**ME1, Malic enzyme in Sus scrofa**

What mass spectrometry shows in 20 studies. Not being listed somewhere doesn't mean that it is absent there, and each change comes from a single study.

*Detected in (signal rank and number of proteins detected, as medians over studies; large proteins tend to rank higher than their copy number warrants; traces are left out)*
* fermented sausage (Sus scrofa with Lactococcus lactis)  no. 170 of 1900 (1 study)
* cerebral cortex  no. 330 of 4600 (1 study)
* breast  no. 240 of 2200 (1 study)
* pancreatic ductal organoids  no. 480 of 8300 (1 study)
* caudate nucleus  no. 560 of 5100 (1 study)
* pituitary gland  no. 720 of 6400 (1 study)
* oocytes  no. 390 of 1700 (1 study)
* anterior pituitary cells  no. 990 of 6400 (1 study)
* blood plasma  no. 400 of 1000 (1 study)
* articular cartilage  no. 320 of 520 (1 study)
* retina  no. 370 of 630 (2 studies, 350 to 390)
* artery  no. 920 of 2100 (1 study)
* stomach pylorus  no. 1100 of 3000 (1 study)
* IPEC-J2 cells  no. 1000 of 2000 (1 study)
* IPEC-J2 cells (Sus scrofa with Salmonella enterica)  no. 1200 of 2100 (1 study)
* distal colon  no. 1600 of 3200 (1 study)
* skeletal muscle  no. 1600 of 3000 (1 study)
* longissimus dorsi muscle  no. 2200 of 5100 (1 study)
* endometrium  no. 2600 of 5100 (1 study)
* lung  no. 3000 of 6100 (1 study)
* right atrium  no. 2800 of 5200 (1 study)
* left atrium  no. 2900 of 5200 (1 study)

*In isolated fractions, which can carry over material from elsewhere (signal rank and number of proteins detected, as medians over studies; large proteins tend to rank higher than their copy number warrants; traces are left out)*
* blood plasma, depleted of abundant proteins  no. 200 of 1100 (1 study)

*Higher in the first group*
* longissimus dorsi muscle of large-body Lijiang pigs | 6 months vs 0 months old, large-body Lijiang pigs | 13-fold (n=3)
* longissimus dorsi muscle of small-body Lijiang pigs | 6 months vs 0 months old, small-body Lijiang pigs | 17-fold (n=3)

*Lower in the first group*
* backfat of Ningxiang barrow pigs | 360 days vs 60 days of age | 2.6-fold (n=3)
* blood plasma of female Yorkshire pigs depleted of abundant proteins, 36 h into the experiment | abdominal sepsis with early APRV vs sham laparotomy | 1.6-fold (n=4)